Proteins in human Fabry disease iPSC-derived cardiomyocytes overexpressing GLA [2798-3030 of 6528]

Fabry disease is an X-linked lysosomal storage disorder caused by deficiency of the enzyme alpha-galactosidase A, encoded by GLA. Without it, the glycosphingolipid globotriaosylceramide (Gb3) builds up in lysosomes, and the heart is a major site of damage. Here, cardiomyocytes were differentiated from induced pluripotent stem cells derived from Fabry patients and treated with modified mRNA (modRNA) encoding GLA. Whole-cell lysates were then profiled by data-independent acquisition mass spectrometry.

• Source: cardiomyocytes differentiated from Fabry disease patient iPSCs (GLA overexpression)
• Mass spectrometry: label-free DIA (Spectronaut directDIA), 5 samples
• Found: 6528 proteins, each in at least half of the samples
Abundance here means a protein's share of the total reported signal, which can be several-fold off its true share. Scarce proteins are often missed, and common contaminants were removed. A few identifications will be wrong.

RPL26 (Large ribosomal subunit protein uL24): 29 ppm; MARVELD1 (MARVEL domain-containing protein 1): 29 ppm; AIP (AH receptor-interacting protein): 29 ppm; CCND2 (G1/S-specific cyclin-D2): 29 ppm; CAV2 (Caveolin-2): 29 ppm; ERGIC2 (Endoplasmic reticulum-Golgi intermediate compartment protein 2): 29 ppm; ZRANB2 (Zinc finger Ran-binding domain-containing protein 2): 29 ppm; ZNF638 (Zinc finger protein 638): 29 ppm; SMIM11 (Small integral membrane protein 11): 29 ppm; RMDN1 (Regulator of microtubule dynamics protein 1): 29 ppm; GNL3 (Guanine nucleotide-binding protein-like 3): 29 ppm; CDK1 (Cyclin-dependent kinase 1): 29 ppm; SMNDC1 (Survival of motor neuron-related-splicing factor 30): 29 ppm; TEX10 (Testis-expressed protein 10): 29 ppm; AFDN (Afadin): 29 ppm; HECTD1 (E3 ubiquitin-protein ligase HECTD1): 29 ppm; UBE3A (Ubiquitin-protein ligase E3A): 29 ppm; WASHC5 (WASH complex subunit 5): 29 ppm; MYO9B (Unconventional myosin-IXb): 29 ppm; GCDH (Glutaryl-CoA dehydrogenase, mitochondrial): 29 ppm; VKORC1 (Vitamin K epoxide reductase complex subunit 1): 29 ppm.
ATP6AP1 (V-type proton ATPase subunit S1): 29 ppm; BAZ1B (Tyrosine-protein kinase BAZ1B): 29 ppm; UPF2 (Regulator of nonsense transcripts 2): 29 ppm; DCK (Deoxycytidine kinase): 29 ppm; IDUA (Alpha-L-iduronidase): 29 ppm; SUOX (Sulfite oxidase, mitochondrial): 29 ppm; GOSR1 (Golgi SNAP receptor complex member 1): 29 ppm; OVCA2 (Esterase OVCA2): 29 ppm; DPF2 (Zinc finger protein ubi-d4): 29 ppm; CACYBP (Calcyclin-binding protein): 29 ppm; CSTF3 (Cleavage stimulation factor subunit 3): 29 ppm; PAM (Peptidyl-glycine alpha-amidating monooxygenase): 29 ppm; TACC2 (Transforming acidic coiled-coil-containing protein 2): 29 ppm; PRKAB2 (5'-AMP-activated protein kinase subunit beta-2): 29 ppm; C8orf82 (UPF0598 protein C8orf82): 29 ppm; ACSL4 (Long-chain-fatty-acid--CoA ligase 4): 29 ppm; CDC37 (Hsp90 co-chaperone Cdc37): 29 ppm; MAP7D1 (MAP7 domain-containing protein 1): 29 ppm; RAPH1 (Ras-associated and pleckstrin homology domains-containing protein 1): 29 ppm; PNKP (Bifunctional polynucleotide phosphatase/kinase): 29 ppm; STX4 (Syntaxin-4): 29 ppm.
CARS2 (Probable cysteine--tRNA ligase, mitochondrial): 29 ppm; TMBIM6 (Bax inhibitor 1): 29 ppm; SKIC8 (Superkiller complex protein 8): 29 ppm; COMMD9 (COMM domain-containing protein 9): 29 ppm; LCLAT1 (Lysocardiolipin acyltransferase 1): 29 ppm; RRAD (GTP-binding protein RAD): 29 ppm; MTMR2 (Phosphatidylinositol-3,5-bisphosphate 3-phosphatase MTMR2): 29 ppm; MAGT1 (Dolichyl-diphosphooligosaccharide--protein glycosyltransferase subunit MAGT1): 29 ppm; CHLSN (Protein cholesin): 29 ppm; YIF1A (Protein YIF1A): 29 ppm; STK38 (Serine/threonine-protein kinase 38): 29 ppm; GGA1 (ADP-ribosylation factor-binding protein GGA1): 29 ppm; CHERP (Calcium homeostasis endoplasmic reticulum protein): 29 ppm; ABHD16A (Phosphatidylserine lipase ABHD16A): 29 ppm; TIMM10 (Mitochondrial import inner membrane translocase subunit Tim10): 29 ppm; RAB5B (Ras-related protein Rab-5B): 29 ppm; DCPS (m7GpppX diphosphatase): 29 ppm; GLYR1 (Cytokine-like nuclear factor N-PAC): 29 ppm; COASY (Bifunctional coenzyme A synthase): 29 ppm; CDS2 (Phosphatidate cytidylyltransferase 2): 29 ppm; GOLIM4 (Golgi integral membrane protein 4): 29 ppm.
WDR82 (WD repeat-containing protein 82): 29 ppm; MGAT2 (Alpha-1,6-mannosyl-glycoprotein 2-beta-N-acetylglucosaminyltransferase): 29 ppm; EFNB2 (Ephrin-B2): 28 ppm; PPP1R18 (Phostensin): 28 ppm; SREK1 (Splicing regulatory glutamine/lysine-rich protein 1): 28 ppm; NELFCD (Negative elongation factor C/D): 28 ppm; OCRL (Inositol polyphosphate 5-phosphatase OCRL): 28 ppm; LPGAT1 (Acyl-CoA:lysophosphatidylglycerol acyltransferase 1): 28 ppm; PCDH7 (Protocadherin-7): 28 ppm; VWA8 (von Willebrand factor A domain-containing protein 8): 28 ppm; TCEA1 (Transcription elongation factor A protein 1): 28 ppm; MRPS10 (Small ribosomal subunit protein uS10m): 28 ppm; SEH1L (Nucleoporin SEH1): 28 ppm; PRKAG2 (5'-AMP-activated protein kinase subunit gamma-2): 28 ppm; PITPNA (Phosphatidylinositol transfer protein alpha isoform): 28 ppm; COPS7B (COP9 signalosome complex subunit 7b): 28 ppm; MCCC1 (Methylcrotonoyl-CoA carboxylase subunit alpha, mitochondrial): 28 ppm; CD2BP2 (CD2 antigen cytoplasmic tail-binding protein 2): 28 ppm; CCDC47 (PAT complex subunit CCDC47): 28 ppm; SELENOM (Selenoprotein M): 28 ppm; OSGEP (tRNA N6-adenosine threonylcarbamoyltransferase): 28 ppm.
NME4 (Nucleoside diphosphate kinase, mitochondrial): 28 ppm; MARCHF5 (E3 ubiquitin-protein ligase MARCHF5): 28 ppm; LMOD2 (Leiomodin-2): 28 ppm; SMAP1 (Stromal membrane-associated protein 1): 28 ppm; DHRS4 (Dehydrogenase/reductase SDR family member 4): 28 ppm; SCRIB (Protein scribble homolog): 28 ppm; PKN2 (Serine/threonine-protein kinase N2): 28 ppm; HNRNPLL (Heterogeneous nuclear ribonucleoprotein L-like): 28 ppm; RBM10 (RNA-binding protein 10): 28 ppm; EIF3H (Eukaryotic translation initiation factor 3 subunit H): 28 ppm; MYEF2 (Isoform of Q9P2K5, Myelin expression factor 2): 28 ppm; RABGAP1 (Rab GTPase-activating protein 1): 28 ppm; STOM (Stomatin): 28 ppm; RPF2 (Ribosome production factor 2 homolog): 28 ppm; NEDD4 (E3 ubiquitin-protein ligase NEDD4): 28 ppm; MYBBP1A (Myb-binding protein 1A): 28 ppm; CNOT3 (CCR4-NOT transcription complex subunit 3): 28 ppm; EXOSC4 (Exosome complex component RRP41): 28 ppm; PPP2R5E (Serine/threonine-protein phosphatase 2A 56 kDa regulatory subunit epsilon isoform): 28 ppm; KPNA1 (Importin subunit alpha-5): 28 ppm; DNAJC11 (DnaJ homolog subfamily C member 11): 28 ppm.
BIN1 (Myc box-dependent-interacting protein 1): 28 ppm; SLC39A7 (Zinc transporter SLC39A7): 28 ppm; XPO5 (Exportin-5): 28 ppm; CLCC1 (Chloride channel CLIC-like protein 1): 28 ppm; COQ9 (Ubiquinone biosynthesis protein COQ9, mitochondrial): 28 ppm; DCTN4 (Dynactin subunit 4): 28 ppm; CREB1 (Cyclic AMP-responsive element-binding protein 1): 28 ppm; GLRX5 (Glutaredoxin-related protein 5, mitochondrial): 28 ppm; ABR (Active breakpoint cluster region-related protein): 28 ppm; MID1 (E3 ubiquitin-protein ligase Midline-1): 28 ppm; SART1 (U4/U6.U5 tri-snRNP-associated protein 1): 28 ppm; LRRFIP2 (Leucine-rich repeat flightless-interacting protein 2): 28 ppm; RABGEF1 (Rab5 GDP/GTP exchange factor): 28 ppm; RBM38 (RNA-binding protein 38): 28 ppm; RPP30 (Ribonuclease P protein subunit p30): 28 ppm; TSSC4 (U5 small nuclear ribonucleoprotein TSSC4): 28 ppm; NAT10 (RNA cytidine acetyltransferase): 28 ppm; SEPTIN5 (Isoform of Q99719, Septin): 28 ppm; EPN2 (Epsin-2): 28 ppm; IST1 (IST1 homolog): 28 ppm; USP24 (Ubiquitin carboxyl-terminal hydrolase 24): 28 ppm.
CCN2 (CCN family member 2): 28 ppm; NMNAT1 (Nicotinamide/nicotinic acid mononucleotide adenylyltransferase 1): 27 ppm; THOC2 (THO complex subunit 2): 27 ppm; CTSH (Pro-cathepsin H): 27 ppm; UBE4A (Ubiquitin conjugation factor E4 A): 27 ppm; ACADS (Short-chain specific acyl-CoA dehydrogenase, mitochondrial): 27 ppm; KDSR (3-ketodihydrosphingosine reductase): 27 ppm; DVL2 (Segment polarity protein dishevelled homolog DVL-2): 27 ppm; TATDN1 (Deoxyribonuclease TATDN1): 27 ppm; CLPX (ATP-dependent clpX-like chaperone, mitochondrial): 27 ppm; APP (Amyloid-beta precursor protein): 27 ppm; GALNS (N-acetylgalactosamine-6-sulfatase): 27 ppm; STXBP2 (Syntaxin-binding protein 2): 27 ppm; ETFDH (Electron transfer flavoprotein-ubiquinone oxidoreductase, mitochondrial): 27 ppm; SRA1 (Steroid receptor RNA activator 1): 27 ppm; MTPAP (Poly(A) RNA polymerase, mitochondrial): 27 ppm; CSNK1E (Casein kinase I isoform epsilon): 27 ppm; DCLK1 (Serine/threonine-protein kinase DCLK1): 27 ppm; ARPIN (Arpin): 27 ppm; SMAD4 (Mothers against decapentaplegic homolog 4): 27 ppm; UNC45A (Protein unc-45 homolog A): 27 ppm.
GOLPH3 (Golgi phosphoprotein 3): 27 ppm; GSTA2 (Glutathione S-transferase A2): 27 ppm; IK (Protein Red): 27 ppm; CAVIN3 (Caveolae-associated protein 3): 27 ppm; IRF2BPL (Probable E3 ubiquitin-protein ligase IRF2BPL): 27 ppm; NAA10 (N-alpha-acetyltransferase 10): 27 ppm; GTPBP1 (GTP-binding protein 1): 27 ppm; PPAN (Suppressor of SWI4 1 homolog): 27 ppm; GLUL (Glutamine synthetase): 27 ppm; MAGED1 (Melanoma-associated antigen D1): 27 ppm; CNOT9 (CCR4-NOT transcription complex subunit 9): 27 ppm; ESYT2 (Extended synaptotagmin-2): 27 ppm; TBCC (Tubulin-specific chaperone C): 27 ppm; MIX23 (Protein MIX23): 27 ppm; CHMP2A (Charged multivesicular body protein 2a): 27 ppm; STYXL2 (Serine/threonine/tyrosine-interacting-like protein 2): 27 ppm; COPG2 (Coatomer subunit gamma-2): 27 ppm; UBE2O ((E3-independent) E2 ubiquitin-conjugating enzyme): 27 ppm; PCOLCE (Procollagen C-endopeptidase enhancer 1): 27 ppm; VPS36 (Vacuolar protein-sorting-associated protein 36): 27 ppm; PCNP (PEST proteolytic signal-containing nuclear protein): 27 ppm.
CWC22 (Pre-mRNA-splicing factor CWC22 homolog): 27 ppm; BCAT2 (Branched-chain-amino-acid aminotransferase, mitochondrial): 27 ppm; PLXNA4 (Plexin-A4): 27 ppm; MTA2 (Metastasis-associated protein MTA2): 27 ppm; UMPS (Uridine 5'-monophosphate synthase): 27 ppm; PPP1R12C (Protein phosphatase 1 regulatory subunit 12C): 27 ppm; MXRA5 (Matrix-remodeling-associated protein 5): 27 ppm; DOLPP1 (Dolichyldiphosphatase 1): 27 ppm; MT-ND1 (NADH-ubiquinone oxidoreductase chain 1): 27 ppm; DOCK1 (Dedicator of cytokinesis protein 1): 27 ppm; VPS51 (Vacuolar protein sorting-associated protein 51 homolog): 27 ppm; TMEM214 (Transmembrane protein 214): 27 ppm; AGO2 (Protein argonaute-2): 27 ppm; DCTPP1 (dCTP pyrophosphatase 1): 27 ppm; H1-0 (Histone H1.0): 27 ppm; SELENOH (Selenoprotein H): 27 ppm; RRP1 (Ribosomal RNA processing protein 1 homolog A): 27 ppm; HGH1 (Protein HGH1 homolog): 27 ppm; HDHD5 (Haloacid dehalogenase-like hydrolase domain-containing 5): 27 ppm; BPHL (Serine hydrolase BPHL): 27 ppm; DLGAP4 (Disks large-associated protein 4): 27 ppm.
COG8 (Conserved oligomeric Golgi complex subunit 8): 27 ppm; PITRM1 (Presequence protease, mitochondrial): 27 ppm; CRYZL1 (Quinone oxidoreductase-like protein 1): 27 ppm; AIDA (Axin interactor, dorsalization-associated protein): 27 ppm; ZNF622 (Cytoplasmic 60S subunit biogenesis factor ZNF622): 27 ppm; PTRHD1 (Putative peptidyl-tRNA hydrolase PTRHD1): 27 ppm; GPR107 (Protein GPR107): 27 ppm; KGD4 (Alpha-ketoglutarate dehydrogenase component 4): 27 ppm; CLPTM1L (Lipid scramblase CLPTM1L): 26 ppm; LIMS2 (LIM and senescent cell antigen-like-containing domain protein 2): 26 ppm; APOBEC3C (DNA dC->dU-editing enzyme APOBEC-3C): 26 ppm; RANBP3 (Ran-binding protein 3): 26 ppm; TSPAN13 (Tetraspanin-13): 26 ppm; GUK1 (Guanylate kinase): 26 ppm; MSTO1 (Protein misato homolog 1): 26 ppm; MRPS17 (Small ribosomal subunit protein uS17m): 26 ppm; PPFIA1 (Liprin-alpha-1): 26 ppm; THBS3 (Thrombospondin-3): 26 ppm; RNASEH2C (Ribonuclease H2 subunit C): 26 ppm; BDH2 (Dehydrogenase/reductase SDR family member 6): 26 ppm; KIF13A (Kinesin-like protein KIF13A): 26 ppm.
BACC1 (BPTF-associated chromatin complex component 1): 26 ppm; SDCBP (Syntenin-1): 26 ppm; FUCA2 (Plasma alpha-L-fucosidase): 26 ppm; PPT2 (Isoform of Q9UMR5, Lysosomal thioesterase PPT2): 26 ppm; MAN2B2 (Epididymis-specific alpha-mannosidase): 26 ppm; PLA2G15 (Lysosomal phospholipase A and acyltransferase): 26 ppm; NUP205 (Nuclear pore complex protein Nup205): 26 ppm; MTRES1 (Mitochondrial transcription rescue factor 1): 26 ppm; TMBIM1 (Protein lifeguard 3): 26 ppm; WASHC4 (WASH complex subunit 4): 26 ppm; CHPF (Chondroitin sulfate synthase 2): 26 ppm; NUP153 (Nuclear pore complex protein Nup153): 26 ppm; PDP1 ([Pyruvate dehydrogenase [acetyl-transferring]]-phosphatase 1, mitochondrial): 26 ppm; BRIX1 (Ribosome biogenesis protein BRX1 homolog): 26 ppm; YME1L1 (ATP-dependent zinc metalloprotease YME1L1): 26 ppm; TMEM65 (Transmembrane protein 65): 26 ppm; NHLRC2 (NHL repeat-containing protein 2): 26 ppm; EEFSEC (Selenocysteine-specific elongation factor): 26 ppm; GIPC1 (PDZ domain-containing protein GIPC1): 26 ppm; TSC22D4 (TSC22 domain family protein 4): 26 ppm; PDGFRB (Platelet-derived growth factor receptor beta): 26 ppm.
PLP2 (Proteolipid protein 2): 26 ppm; ODR4 (Protein odr-4 homolog): 26 ppm.